**OJ1714_H10.152 (Cell death associated protein) in Oryza sativa**

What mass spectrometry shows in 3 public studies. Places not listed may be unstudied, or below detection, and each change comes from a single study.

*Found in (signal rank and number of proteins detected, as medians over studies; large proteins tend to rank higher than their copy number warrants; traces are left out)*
leaf; rank 1100 of 7700 (2 studies, 300 to 1900)
seedling; rank 1600 of 4200 (1 study)
seed; rank 2900 of 6000 (1 study)

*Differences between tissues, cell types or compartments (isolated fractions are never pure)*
Oryza sativa | seed vs leaf | 1.8× lower (n=3)